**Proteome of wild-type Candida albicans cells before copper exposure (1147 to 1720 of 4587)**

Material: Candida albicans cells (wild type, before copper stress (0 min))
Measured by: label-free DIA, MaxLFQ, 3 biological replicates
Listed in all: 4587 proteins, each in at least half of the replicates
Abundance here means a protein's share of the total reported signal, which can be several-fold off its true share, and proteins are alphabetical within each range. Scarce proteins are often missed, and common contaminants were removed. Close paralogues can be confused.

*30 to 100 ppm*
ABC1 – Protein kinase
ACS1 – Acetyl-coenzyme A synthetase
ADH2 – Alcohol dehydrogenase 2
AEP1 – ATPase expression protein 1
AFG3 – AAA family ATPase
AGC1 – Mitochondrial aspartate-glutamate transporter AGC1
AHP2 – Ahp2p
AIM24 – Altered inheritance of mitochondria protein 24, mitochondrial
AIM36 – Altered inheritance of mitochondria protein 36, mitochondrial
AIM9 – Altered inheritance of mitochondria protein 9, mitochondrial
AIP5 – Uncharacterized protein
ANP1 – Anp1p
APE3 – Peptide hydrolase
APL2 – AP complex subunit beta
APL4 – AP-1 complex subunit gamma
APM1 – Apm1p
ARC35 – Arp2/3 complex 34 kDa subunit
ARF3 – Arf3p
ARO10 – Phenylpyruvate decarboxylase
ARP4 – Actin-related protein 4
ASR2 – Asr2p
ATP23 – Mitochondrial inner membrane protease ATP23
ATP25 – ATPase synthesis protein 25, mitochondrial
BBP – Branchpoint-bridging protein
BDF1 – Bromodomain-containing factor 1
BFR2 – Protein BFR2
BGL2 – Glucan 1,3-beta-glucosidase BGL2
BMS1 – GTPase
BNA4 – Kynurenine 3-monooxygenase
BNA5 – Kynureninase
BRE1 – E3 ubiquitin-protein ligase BRE1
BTN1 – Protein BTN1
CAALFM_C100410CA – Aldehyde dehydrogenase
CAALFM_C100520WA – Phosphoglycerate mutase
CAALFM_C100980WA – 50S ribosomal protein L35
CAALFM_C101090CA – Small ribosomal subunit protein mS33
CAALFM_C101300WA – Thioredoxin-like protein 1
CAALFM_C101470WA – mRNA-binding protein
CAALFM_C101580WA – Large ribosomal subunit protein uL13m
CAALFM_C101860WA – Transcription elongation factor
CAALFM_C101940CA – Signal recognition particle subunit
CAALFM_C102000WA – Uncharacterized protein
CAALFM_C102300WA – Prefolding complex chaperone subunit
CAALFM_C102450CA – C2H2-type domain-containing protein
CAALFM_C102780WA – Carboxymethylenebutenolidase
CAALFM_C103240WA – Secondary thiamine-phosphate synthase enzyme
CAALFM_C103440CA – Aldehyde dehydrogenase domain-containing protein
CAALFM_C103690WA – PDZ GRASP-type domain-containing protein
CAALFM_C103830CA – Exosome non-catalytic core subunit
CAALFM_C104490WA – Tetratricopeptide SHNi-TPR domain-containing protein
CAALFM_C105490CA – MICOS complex subunit
CAALFM_C105660CA – Uncharacterized protein
CAALFM_C105670WA – Peptide hydrolase
CAALFM_C106530CA – ubiquitinyl hydrolase 1
CAALFM_C106540CA – Exosome non-catalytic core subunit
CAALFM_C106600WA – Protein SCD6
CAALFM_C106660WA – Interferon-related developmental regulator N-terminal domain-containing protein
CAALFM_C107340WA – Chromatin-remodeling ATPase
CAALFM_C107510WA – Pyridoxal phosphate homeostasis protein
CAALFM_C107780WA – Uncharacterized protein
CAALFM_C107840WA – Nicotinate-nucleotide pyrophosphorylase [carboxylating]
CAALFM_C108610CA – HIG1 domain-containing protein
CAALFM_C108930CA – NADH-ubiquinone oxidoreductase B12 subunit
CAALFM_C109470CA – Sidoreflexin
CAALFM_C109620CA – ATP synthase assembly factor FMC1, mitochondrial
CAALFM_C109710CA – U three protein 7
CAALFM_C109810WA – OBG-type G domain-containing protein
CAALFM_C110190WA – RRM domain-containing protein
CAALFM_C110690WA – AB hydrolase-1 domain-containing protein
CAALFM_C110840CA – FAD dependent oxidoreductase domain-containing protein
CAALFM_C110890CA – Uncharacterized protein
CAALFM_C110970WA – Uncharacterized protein
CAALFM_C111110CA – Tubulin-binding prefolding complex subunit
CAALFM_C111200WA – Uncharacterized protein
CAALFM_C111670WA – Uncharacterized protein
CAALFM_C111770CA – Ketopantoate reductase C-terminal domain-containing protein
CAALFM_C112240CA – Alanine--tRNA ligase
CAALFM_C112350WA – Ribosomal RNA-processing protein 44
CAALFM_C112820CA – DNA-directed RNA polymerases I, II, and III subunit RPABC1
CAALFM_C113260WA – peptidylprolyl isomerase
CAALFM_C113370WA – Uncharacterized protein
CAALFM_C113790CA – Uncharacterized protein
CAALFM_C200410CA – RNA helicase
CAALFM_C200600CA – Scaffold protein Nfu/NifU N-terminal domain-containing protein
CAALFM_C201340WA – Membrane protein PTM1
CAALFM_C201440CA – Dynein light chain
CAALFM_C201530CA – Glutamine-dependent NAD(+) synthetase
CAALFM_C202120WA – Mitochondrial transcription factor 1
CAALFM_C203020CA – Skg3/CAF120-like PH-like domain-containing protein
CAALFM_C203360WA – AMP deaminase
CAALFM_C204380CA – Folylpolyglutamate synthase
CAALFM_C204620WA – Uncharacterized protein
CAALFM_C204770WA – SWR1-complex protein 3 domain-containing protein
CAALFM_C204960CA – Altered inheritance rate of mitochondria protein 29
CAALFM_C205220CA – Uncharacterized protein
CAALFM_C205270WA – Importin N-terminal domain-containing protein
CAALFM_C205590CA – Amidotransferase
CAALFM_C206770WA – ADF-H domain-containing protein
CAALFM_C206920CA – Smr domain-containing protein
CAALFM_C207800WA – Cytochrome B pre-mRNA-processing protein 6
CAALFM_C208020CA – EF-hand domain-containing protein
CAALFM_C208180CA – Ribosome biosynthesis protein
CAALFM_C208630CA – RNA polymerase II-associated protein 1
CAALFM_C209910CA – Dolichyl-diphosphooligosaccharide--protein glycosyltransferase subunit 4
CAALFM_C210120WA – Phosducin domain-containing protein
CAALFM_C210200WA – Dolichyl-diphosphooligosaccharide--protein glycosyltransferase subunit OST2
CAALFM_C210460CA – Methylenetetrahydrofolate reductase (NAD(P)H)
CAALFM_C210740CA – Tetratricopeptide repeat-containing protein
CAALFM_C300130CA – LsmAD domain-containing protein
CAALFM_C300830CA – DNA ligase
CAALFM_C300940WA – Ubiquitin-protein ligase
CAALFM_C301150CA – Actin patches distal protein 1
CAALFM_C302210CA – Mak10p
CAALFM_C302350WA – Kri1-like C-terminal domain-containing protein
CAALFM_C303200CA – Glutaredoxin-like protein
CAALFM_C303410CA – Mannosyl-oligosaccharide glucosidase
CAALFM_C303680WA – sphinganine-1-phosphate aldolase
CAALFM_C303930WA – TAFII28-like protein domain-containing protein
CAALFM_C304920CA – Uncharacterized protein
CAALFM_C305120CA – Prefoldin subunit 3
CAALFM_C305280CA – Elongation of fatty acids protein
CAALFM_C306370CA – Uncharacterized protein
CAALFM_C306440WA – FG-nucleoporin
CAALFM_C306760WA – Ribosomal RNA-processing protein 1
CAALFM_C307460WA – RNA polymerase II subunit A C-terminal domain phosphatase
CAALFM_C307490WA – Phosphoribomutase
CAALFM_C307580WA – Uncharacterized protein
CAALFM_C307630CA – Uncharacterized protein
CAALFM_C307690CA – Translin
CAALFM_C307940WA – Altered inheritance of mitochondria protein 18, mitochondrial
CAALFM_C400390WA – Chromatin-binding transcription coactivator
CAALFM_C400410WA – Endoplasmic reticulum transmembrane protein
CAALFM_C400420CA – MHD domain-containing protein
CAALFM_C400770CA – Translation machinery-associated protein 22
CAALFM_C401460CA – Thioredoxin-like fold domain-containing protein
CAALFM_C401510WA – Oxidoreductase
CAALFM_C401660WA – Nucleoporin Nup120/160 beta-propeller domain-containing protein
CAALFM_C401950WA – F-actin-capping protein subunit beta
CAALFM_C402260CA – Methyltransferase
CAALFM_C402620CA – Phosphotransferase
CAALFM_C403290WA – XPG-I domain-containing protein
CAALFM_C403740WA – Exosome non-catalytic core subunit
CAALFM_C403830WA – tRNA (Guanosine(18)-2'-O)-methyltransferase
CAALFM_C404130WA – Uncharacterized protein
CAALFM_C404330CA – WW domain-containing protein
CAALFM_C404440WA – Sec63 complex subunit
CAALFM_C404720WA – Methylenetetrahydrofolate dehydrogenase [NAD(+)]
CAALFM_C405330CA – Protein MAK11
CAALFM_C405390WA – Glyoxylate reductase
CAALFM_C405820WA – Complex 1 LYR protein domain-containing protein
CAALFM_C406730CA – Imp2'p
CAALFM_C406790WA – GPN-loop GTPase 3
CAALFM_C406810CA – Syntaxin-binding protein
CAALFM_C407060WA – DNA-directed RNA polymerase subunit
CAALFM_C500260WA – Ribose-phosphate pyrophosphokinase 1
CAALFM_C500280CA – Endonuclease
CAALFM_C501000CA – Uncharacterized protein
CAALFM_C501090CA – JmjC domain-containing protein
CAALFM_C501310WA – U1 small nuclear ribonucleoprotein component SNU71
CAALFM_C501890WA – Ubiquitin-like domain-containing protein
CAALFM_C501960CA – Electron transfer flavoprotein-ubiquinone oxidoreductase
CAALFM_C502400WA – Acyl-protein thioesterase 1
CAALFM_C502580WA – Uncharacterized protein
CAALFM_C503140CA – Protein transport protein sec16
CAALFM_C503470CA – Protein FMP42
CAALFM_C503830CA – Chromatin modification protein
CAALFM_C503920CA – rRNA-processing protein
CAALFM_C504340WA – Protein disulfide isomerase
CAALFM_C504470CA – RRM domain-containing protein
CAALFM_C504610WA – Uncharacterized protein
CAALFM_C504720CA – GTP cyclohydrolase 1
CAALFM_C504900CA – Ribosome-interacting GTPase 2
CAALFM_C504950CA – PhoD-like phosphatase domain-containing protein
CAALFM_C504990WA – DNA-directed RNA polymerase III subunit RPC9
CAALFM_C505020CA – Dolichyl-diphosphooligosaccharide--protein glycotransferase
CAALFM_C601350WA – RING-type E3 ubiquitin transferase
CAALFM_C601420CA – Probable NADPH dehydrogenase
CAALFM_C601460CA – DnaJ-related protein SCJ1
CAALFM_C602230WA – GTPase
CAALFM_C602290CA – S-adenosyl-L-methionine-dependent tRNA 4-demethylwyosine synthase
CAALFM_C602460CA – Ubiquinol-cytochrome c chaperone domain-containing protein
CAALFM_C602560WA – Gfo/Idh/MocA-like oxidoreductase N-terminal domain-containing protein
CAALFM_C602880WA – Ribonuclease H
CAALFM_C602930WA – Inner nuclear membrane protein SRC1
CAALFM_C603300CA – Vacuolar protein sorting-associated protein 45
CAALFM_C603390WA – Mitochondrial thiamine pyrophosphate carrier 1
CAALFM_C603470WA – CRAL-TRIO domain-containing protein
CAALFM_C604180WA – Aminopeptidase
CAALFM_C604530CA – Regulator of Ty1 transposition protein 10
CAALFM_C700070CA – RNA polymerase-associated protein LEO1
CAALFM_C700140CA – Uncharacterized protein
CAALFM_C700340CA – Importin N-terminal domain-containing protein
CAALFM_C700350CA – Uncharacterized protein
CAALFM_C700490CA – Alpha N-terminal protein methyltransferase 1
CAALFM_C701600WA – Membrane insertase
CAALFM_C701660CA – Protein transport protein SEC23
CAALFM_C701710WA – Vacuolar sorting protein Vps3844 C-terminal domain-containing protein
CAALFM_C702610CA – Uncharacterized protein
CAALFM_C702930CA – Programmed cell death protein 2 C-terminal domain-containing protein
CAALFM_C703350CA – 2-dehydropantolactone reductase
CAALFM_C703370CA – Maintenance of telomere capping protein 1
CAALFM_C703380WA – COX assembly mitochondrial protein
CAALFM_C703590CA – Ethionine resistance-conferring protein 1
CAALFM_C703850WA – Nucleolar complex-associated protein 3
CAALFM_C703860WA – Proteinase B
CAALFM_C703880CA – Genetic interactor of prohibitin 7, mitochondrial
CAALFM_C703890CA – B30.2/SPRY domain-containing protein
CAALFM_C703990CA – tRNA acetyltransferase
CAALFM_CR00230WA – Nucleoporin
CAALFM_CR00350WA – Nicotinamide-nucleotide adenylyltransferase
CAALFM_CR00460CA – U3 small nucleolar ribonucleoprotein protein IMP3
CAALFM_CR00490WA – Large ribosomal subunit protein uL3m
CAALFM_CR00690CA – Uncharacterized protein
CAALFM_CR01300WA – Uncharacterized protein
CAALFM_CR01350CA – Uncharacterized protein
CAALFM_CR01950WA – DNA-directed RNA polymerase subunit
CAALFM_CR02700WA – Processing of GAS1 and ALP protein 2
CAALFM_CR02770CA – E1 ubiquitin-activating protein
CAALFM_CR03020CA – 5'-deoxynucleotidase
CAALFM_CR03120WA – Mitochondrial peculiar membrane protein 1
CAALFM_CR03640CA – AAA+ ATPase domain-containing protein
CAALFM_CR03950WA – Ribosome-recycling factor, mitochondrial
CAALFM_CR04450CA – Chromatin modification protein
CAALFM_CR05030WA – Outer spore wall assembly protein SHE10
CAALFM_CR05480WA – Mitochondrial thiamine pyrophosphate carrier 1
CAALFM_CR05550CA – DNA-directed RNA polymerase subunit beta
CAALFM_CR05970CA – Bifunctional AAA family ATPase chaperone/translocase
CAALFM_CR06040WA – non-specific serine/threonine protein kinase
CAALFM_CR06070WA – Very-long-chain 3-oxoacyl-CoA reductase
CAALFM_CR06330CA – Uncharacterized protein
CAALFM_CR07660CA – Signal recognition particle receptor subunit beta
CAALFM_CR08500WA – Wings apart-like protein C-terminal domain-containing protein
CAALFM_CR08610WA – Mitochondrial pyruvate carrier
CAALFM_CR08640CA – serine C-palmitoyltransferase
CAALFM_CR09140CA – Meiotic sister chromatid recombination protein 1
CAALFM_CR09580CA – Uncharacterized protein
CAALFM_CR09590WA – Ubiquinone biosynthesis protein
CAALFM_CR09800CA – U3 small nucleolar RNA-associated protein 14
CAALFM_CR10280WA – Cytochrome c oxidase assembly factor 6
CAT2 – Carnitine O-acetyltransferase, mitochondrial
CBP4 – Assembly factor CBP4
CCJ1 – J domain-containing protein
CCS1 – Superoxide dismutase 1 copper chaperone
CDC11 – Septin CDC11
CDC28 – Cyclin-dependent kinase 1
CDC34 – SCF E2 ubiquitin-protein ligase catalytic subunit
CDC37 – Hsp90 co-chaperone Cdc37
CDC39 – General negative regulator of transcription subunit 1
CDC47 – DNA replication licensing factor MCM7
CDC53 – Cullin
CDC54 – DNA replication licensing factor MCM4
CHR1 – ATP-dependent RNA helicase CHR1
CHS3 – chitin synthase
CHS5 – Chitin biosynthesis protein CHS5
CIA1 – Probable cytosolic iron-sulfur protein assembly protein 1
CKB1 – Casein kinase II subunit beta
CMK2 – calcium/calmodulin-dependent protein kinase
CNB1 – Calcineurin subunit B
CNS1 – HSP70/90 family co-chaperone
COI1 – Coi1p
COQ2 – 4-hydroxybenzoate polyprenyltransferase, mitochondrial
COQ3 – Ubiquinone biosynthesis O-methyltransferase, mitochondrial
COX11 – Cox11p
COX15 – Cox15p
CRC1 – Mitochondrial thiamine pyrophosphate carrier 1
CRN1 – Coronin
CTA24 – Cta24p
CTA3 – Cta3p
CTA7 – Cta7p
CTR9 – RNA polymerase-associated protein CTR9
CUE5 – Ubiquitin-binding protein
CUP5 – V-type proton ATPase proteolipid subunit
CWH43 – Cwh43p
CYM1 – Presequence protease, mitochondrial
DBP4 – ATP-dependent RNA helicase DBP4
DBP7 – ATP-dependent RNA helicase DBP7
DBP9 – ATP-dependent RNA helicase DBP9
DCW1 – Mannan endo-1,6-alpha-mannosidase DCW1
DFI1 – Cell-surface associated glycoprotein DFI1
DIP2 – SnoRNA-binding rRNA-processing protein
DIP5 – Dip5p
DNF2 – Phospholipid-transporting ATPase
DOT4 – ubiquitinyl hydrolase 1
DOT5 – thioredoxin-dependent peroxiredoxin
DPB4 – DNA polymerase epsilon subunit D
DTD2 – D-aminoacyl-tRNA deacylase
DUT1 – Deoxyuridine 5'-triphosphate nucleotidohydrolase
EBP1 – Probable NADPH dehydrogenase
ECM1 – Ecm1p
ECM25 – Ecm25p
ECM39 – Mannosyltransferase
ECM4 – Glutathione S-transferase omega-like 2
ECS2 – Cytochrome b5 heme-binding domain-containing protein
EFM4 – Protein-lysine N-methyltransferase EFM4
EFM7 – Protein N-terminal and lysine N-methyltransferase EFM7
ELC1 – Elongin-C
ELP3 – Elongator complex protein 3
EMC9 – Emc9p
EMP46 – Emp46p
EMP70 – Transmembrane 9 superfamily member
ENA21 – P-type Na(+) transporter
END3 – Actin cytoskeleton-regulatory complex protein END3
ENP2 – Ribosome biosynthesis protein
ENT2 – Epsin
EPT1 – diacylglycerol cholinephosphotransferase
ERG26 – Sterol-4-alpha-carboxylate 3-dehydrogenase ERG26, decarboxylating
ERG27 – 3-keto-steroid reductase ERG27
ERG28 – Ergosterol biosynthetic protein 28
ERG3 – Delta(7)-sterol 5(6)-desaturase ERG3
ERO1 – ER oxidoreductin
ERV46 – Endoplasmic reticulum-Golgi intermediate compartment protein
ESF2 – Pre-rRNA-processing protein ESF2
ESS1 – Peptidyl-prolyl cis-trans isomerase
ETR1 – enoyl-[acyl-carrier-protein] reductase
FAD3 – Fad3p
FCA1 – Cytosine deaminase
FET33 – Oxidoreductase
FLU1 – Major facilitator superfamily multidrug transporter FLU1
FMP27 – Fmp27p
FMP52 – Protein FMP52, mitochondrial
FOX2 – Peroxisomal hydratase-dehydrogenase-epimerase
FRE7 – Fre7p
FRP3 – Ammonium permease
GAL7 – Galactose-1-phosphate uridylyltransferase
GCY1 – Glycerol 2-dehydrogenase (NADP(+))
GDB1 – Glycogen debranching enzyme
GEA2 – Arf family guanine nucleotide exchange factor
GIR2 – Gir2p
GLE2 – RNA export factor
GNA1 – Glucosamine 6-phosphate N-acetyltransferase
GSH2 – Glutathione synthetase
GST2 – Gst2p
GTT11 – glutathione transferase
GUT1 – glycerol kinase
HAL22 – 3'(2'),5'-bisphosphate nucleotidase 2
HAM1 – Inosine triphosphate pyrophosphatase
HBR3 – 20S-pre-rRNA D-site endonuclease NOB1
HEM1 – 5-aminolevulinate synthase, mitochondrial
HEM2 – Delta-aminolevulinic acid dehydratase
HEM3 – Porphobilinogen deaminase
HFL1 – DNA polymerase epsilon noncatalytic subunit
HGT1 – High-affinity glucose transporter 1
HGT10 – Glucose-inactivated glycerol proton symporter
HGT8 – Hgt8p
HMX1 – Hmx1p
HOG1 – Mitogen-activated protein kinase HOG1
HRR25
HRT1 – SCF ubiquitin ligase complex subunit
HSP78 – Heat shock protein 78, mitochondrial
HYM1 – Hym1p
ICL1 – Isocitrate lyase
IMP4 – U3 small nucleolar ribonucleoprotein protein IMP4
IPI1 – Pre-rRNA-processing protein IPI1-1
IPI3 – Pre-rRNA-processing protein IPI3
IRA2 – Ras GTPase activating protein
IRC22-2 – Increased recombination centers protein 22-2
IST2 – Ist2p
ISU1 – Iron-sulfur cluster assembly protein
KAE1 – tRNA N6-adenosine threonylcarbamoyltransferase
KRE9 – Kre9p
LAB5 – Lipoyl synthase, mitochondrial
LAG1 – Sphingosine N-acyltransferase
LEU1 – 3-isopropylmalate dehydratase
LEU2 – 3-isopropylmalate dehydrogenase
LHS1 – Hsp70 family chaperone
LMO1 – Lmo1p
LOC1 – 60S ribosomal subunit assembly/export protein LOC1
LTP1 – Tyrosine protein phosphatase
LYS4 – Homoaconitase, mitochondrial
MAK16 – Protein MAK16
MAK5 – ATP-dependent RNA helicase MAK5
MAS2 – Alpha-MPP
MCM3 – DNA replication licensing factor MCM3
MCM6 – DNA replication licensing factor MCM6
MDH1-3 – Malate dehydrogenase
MDN1 – Midasin
MET10 – assimilatory sulfite reductase (NADPH)
MET2 – Homoserine O-acetyltransferase
MET3 – Sulfate adenylyltransferase
MET8 – precorrin-2 dehydrogenase
MEX67 – mRNA export factor MEX67
MGM101 – Mitochondrial genome maintenance protein MGM101
MLP1 – Mlp1p
MMS2 – E2 ubiquitin-conjugating protein
MNN11 – Alpha-1,6-mannosyltransferase
MNN2 – Alpha-1,2-mannosyltransferase MNN2
MNN23 – Alpha-1,2-mannosyltransferase MNN23
MNN9 – Mannan polymerase complex subunit MNN9
MNT2 – Glycolipid 2-alpha-mannosyltransferase 2
MP65 – Cell surface mannoprotein MP65
MRF1 – enoyl-[acyl-carrier-protein] reductase
MRH4 – ATP-dependent RNA helicase MRH4, mitochondrial
MRI1 – Methylthioribose-1-phosphate isomerase
MRP2 – 37S ribosomal protein MRP2, mitochondrial
MRS7 – Mrs7p
MSF1 – Phenylalanine--tRNA ligase, mitochondrial
MSH6 – DNA mismatch repair protein
MSM1 – Methionine--tRNA ligase, mitochondrial
MSS51 – Mss51p
MTR10 – Mtr10p
MTR2 – Mtr2p
MYO1 – Myosin 1
NAD4 – NADH-ubiquinone oxidoreductase chain 4
NAM2 – leucine--tRNA ligase
NAT2 – Nat2p
NCR1 – Sphingolipid transporter
NDT80 – Transcription factor NDT80
NIF3 – Nif3p
NIT3 – Hydrolase
NMA111 – Pro-apoptotic serine protease NMA111
NMD5 – Nmd5p
NOP13 – Nop13p
NOP16 – Nucleolar protein 16
NOT3 – General negative regulator of transcription subunit 3
NPL6 – Npl6p
NSA1 – Ribosome biogenesis protein NSA1
NTH1 – Trehalase
NUP49 – FG-nucleoporin
NUP82 – Linker nucleoporin
NUP85 – Nuclear pore complex protein Nup85
OBPA – Oxysterol-binding protein-like protein OBPa
OFD1 – uS12 prolyl 3,4-dihydroxylase
OFR1 – Ofr1p
PAL1 – Uncharacterized protein
PAN6 – Pantoate--beta-alanine ligase
PBP2 – Pbp2p
PCT1 – choline-phosphate cytidylyltransferase
PDS5 – Pds5p
PEP1 – Type I sorting receptor
PEX14 – Peroxisomal membrane protein PEX14
PEX19 – Pex19p
PGA4 – 1,3-beta-glucanosyltransferase PGA4
PHO85 – Negative regulator of the PHO system
PHO87 – SPX domain-containing inorganic phosphate transporter
PIM1 – Lon protease homolog, mitochondrial
PIS1 – CDP-diacylglycerol--inositol 3-phosphatidyltransferase
PMC1 – Calcium-transporting ATPase
PMT2 – Dolichyl-phosphate-mannose--protein mannosyltransferase 2
PMT4 – Dolichyl-phosphate-mannose--protein mannosyltransferase 4
PNG2 – Png2p
POL3 – DNA polymerase
POL5 – DNA-directed DNA polymerase
POP2 – CCR4-NOT core DEDD family RNase subunit
PPH21 – Serine/threonine-protein phosphatase
PRE1 – Proteasome subunit beta
PRS5 – ribose-phosphate diphosphokinase
PSA2 – mannose-1-phosphate guanylyltransferase
PST2 – NAD(P)H quinone oxidoreductase PST2
PTC7 – Protein phosphatase
PUF3 – Pumilio homology domain family member 3
PUS1 – tRNA pseudouridine synthase 1
PUS4 – tRNA pseudouridine(55) synthase
PUS7 – Pseudouridine synthase
PWP2 – SnoRNA-binding rRNA-processing protein
QCR9 – Cytochrome b-c1 complex subunit 9, mitochondrial
RAC1 – Rho family GTPase
RAD27 – Flap endonuclease 1
RAD51 – DNA repair protein RAD51 homolog
RAI1 – Decapping nuclease RAI1
RCK2 – non-specific serine/threonine protein kinase
RCL1 – rRNA-processing endoribonuclease
REX2 – Rex2p
RFA2 – Rfa2p
RFC1 – Replication factor C subunit 1
RFC2 – Replication factor C subunit 2
RFC3 – Replication factor C subunit 3
RFC4 – Replication factor C subunit 4
RGA2 – Rga2p
RGI1 – Respiratory growth induced protein 1
RHO3 – GTP-binding protein RHO3
RIA1 – Ribosome assembly protein 1
RIB5 – Riboflavin synthase
RIM111 – Protein kinase domain-containing protein
RKI1 – Ribose-5-phosphate isomerase
RMT2 – Arginine N-methyltransferase 2
RNR22 – Rnr22p
RPC19 – DNA-directed RNA polymerase core subunit
RPC53 – DNA-directed RNA polymerase III subunit
RPL82 – Large ribosomal subunit protein eL8A
RPN10 – Proteasome regulatory particle base subunit
RRP15 – Rrp15p
RRP42 – Ribosomal RNA-processing protein 42
RRP6 – Exosome nuclease subunit
RSC2 – Chromatin structure-remodeling complex subunit RSC1
RSC4 – Bromo domain-containing protein
RSC58 – Chromatin structure-remodeling complex protein RSC58
RSP5 – E3 ubiquitin-protein ligase
RSR1 – Ras-related protein RSR1
RTS1 – Serine/threonine-protein phosphatase 2A 56 kDa regulatory subunit
RUB1 – NEDD8 family protein
RVS167 – Regulator of cytoskeleton and endocytosis RVS167
SAC1 – Phosphatidylinositol-3-phosphatase
SAM51 – Sam51p
SBA1 – Hsp90 cochaperone
SCH9 – Serine/threonine-protein kinase SCH9
SDH7 – Succinate dehydrogenase assembly factor 3, mitochondrial
SEC11 – Signal peptidase complex catalytic subunit SEC11
SEC23 – Protein transport protein SEC23
SEC7 – Arf family guanine nucleotide exchange factor
SEM1 – 26S proteasome complex subunit SEM1
SFH5 – Phosphatidylinositol transfer protein SFH5
SGT1 – Co-chaperone
SHE3 – SWI5-dependent HO expression protein 3
SIN3 – Transcriptional regulator
SLA1 – Actin cytoskeleton-regulatory complex protein SLA1
SLK19
SMB1 – Sm protein B
SMC1 – Structural maintenance of chromosomes protein
SMD2 – Small nuclear ribonucleoprotein Sm D2
SME1 – Small nuclear ribonucleoprotein E
SMP2 – Phosphatidate phosphatase
SMX4 – LSM complex subunit LSM3
SNF1 – Carbon catabolite-derepressing protein kinase
SNF4 – 5'-AMP-activated protein kinase subunit gamma
SNF7 – Vacuolar-sorting protein SNF7
SNP3 – LSM complex subunit LSm2
SPB1 – AdoMet-dependent rRNA methyltransferase SPB1
SRP101 – Signal recognition particle receptor subunit alpha homolog
SSD1 – Virulence protein SSD1
SSF1 – rRNA-binding ribosome biosynthesis protein
SSN6 – Transcription regulator
SSR1 – Covalently-linked cell wall protein 14
STE23 – Metalloendopeptidase
STT3 – Dolichyl-diphosphooligosaccharide--protein glycosyltransferase subunit STT3
SWD1 – COMPASS subunit protein
TCB1 – Tricalbin
TIM12 – Mitochondrial import inner membrane translocase subunit
TIM13 – Mitochondrial import inner membrane translocase subunit TIM13
TIM8 – Mitochondrial import inner membrane translocase subunit TIM8
TIP120 – Cullin-associated NEDD8-dissociated protein 1
TMP1 – Thymidylate synthase
TOA2 – Transcription initiation factor IIA subunit 2
TOM1 – HECT-type E3 ubiquitin transferase
TOP1 – DNA topoisomerase I
TPS1 – Alpha,alpha-trehalose-phosphate synthase [UDP-forming]
TRM10 – tRNA (guanine(9)-N1)-methyltransferase
TRM5 – tRNA (guanine(37)-N(1))-methyltransferase
TRM6 – tRNA (adenine(58)-N(1))-methyltransferase non-catalytic subunit TRM6
TRM8 – tRNA (guanine-N(7)-)-methyltransferase
TRM82 – tRNA (guanine-N(7)-)-methyltransferase non-catalytic subunit TRM82
TSC13 – very-long-chain enoyl-CoA reductase
TVP18 – Golgi apparatus membrane protein TVP18
TVP23 – Golgi apparatus membrane protein TVP23
TYE7 – Carbohydrate metabolism regulator TYE7
UBC13 – E2 ubiquitin-conjugating enzyme
UBC2 – Ubiquitin-conjugating enzyme E2 2
UBC7 – E2 ubiquitin-conjugating enzyme
UME1 – Ume1p
URE2 – Protein URE2
URM1 – Ubiquitin-related modifier 1
USO6 – Uso6p
UTP13 – Utp13p
UTP15 – SnoRNA-binding rRNA-processing protein
UTP18 – Utp18p
UTP21 – rRNA-processing protein
UTP4 – Utp4p
UTP5 – Utp5p
UTR2 – Crh-like protein UTR2
VID27 – Vid27p
VIP1 – Inositol hexakisphosphate and diphosphoinositol-pentakisphosphate kinase
VMA5 – V-type proton ATPase subunit C
VMA8 – V-type proton ATPase subunit D
VPS21 – Rab family GTPase
VPS4 – Vacuolar protein sorting-associated protein 4
VTC4 – Vacuolar transporter chaperone complex subunit 4
YBP1 – CAP1-binding-protein
YCF1 – ATP-binding cassette glutathione S-conjugate transporter
YCK2
YFH1 – ferroxidase
YKE2 – Tubulin-binding prefolding complex subunit
YPD1 – Phosphorelay intermediate protein YPD1
YPK1 – non-specific serine/threonine protein kinase
YPT72 – Rab family GTPase
YSH1 – Endoribonuclease YSH1